Title: Chlamydomonas reinhardtii CHLRE_03g202100v5, Uncharacterized protein

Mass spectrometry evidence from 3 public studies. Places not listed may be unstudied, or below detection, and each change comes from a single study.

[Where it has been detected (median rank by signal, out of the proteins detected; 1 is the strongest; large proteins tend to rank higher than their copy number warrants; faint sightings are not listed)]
cultured cells; #5200 of 11000 (1 study)

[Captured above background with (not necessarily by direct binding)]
HA-tagged uL5 pull-down (chloramphenicol) vs untagged control pull-down, in anti-HA pull-downs from Chlamydomonas reinhardtii cells: quantified only in uL5 chloramphenicol (n=3)
HA-tagged uS3 pull-down (chloramphenicol) vs wild-type untagged control pull-down, in anti-HA pull-downs from Chlamydomonas reinhardtii cells: quantified only in uS3 chloramphenicol (n=3)
uL5c-HA pull-down vs untagged control, both at 25 °C, in anti-HA pull-downs of plastid ribosomes (uL5c-HA) from Chlamydomonas reinhardtii CC-1690 cells vs anti-HA pull-downs from Chlamydomonas reinhardtii CC-1690 cells without HA-tagged protein: quantified only in L5-HA 25C (n=3)
uL5c-HA pull-down vs untagged control, both after 180 min at 40 °C, in anti-HA pull-downs of plastid ribosomes (uL5c-HA) from Chlamydomonas reinhardtii CC-1690 cells vs anti-HA pull-downs from Chlamydomonas reinhardtii CC-1690 cells without HA-tagged protein: quantified only in L5-HA 180 min heat (n=3)